## AT3g61870/F21F14_40 (F21F14.40) in Arabidopsis thaliana [Q9M277]

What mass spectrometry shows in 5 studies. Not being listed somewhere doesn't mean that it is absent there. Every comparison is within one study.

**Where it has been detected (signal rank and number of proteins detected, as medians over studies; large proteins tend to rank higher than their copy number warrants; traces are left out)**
- seed: rank 4500 of 7800 (1 study)

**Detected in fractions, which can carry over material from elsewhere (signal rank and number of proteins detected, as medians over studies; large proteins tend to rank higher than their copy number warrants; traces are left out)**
- leaf, thylakoid membranes: rank 120 of 1100 (2 studies, 94 to 140)
- leaf, chloroplasts: rank 380 of 1400 (1 study)

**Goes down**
- seeds of Arabidopsis thaliana accession Col-0; imbibed (48 h) vs freshly harvested seeds, polysomal fraction: 3.7× (n=3)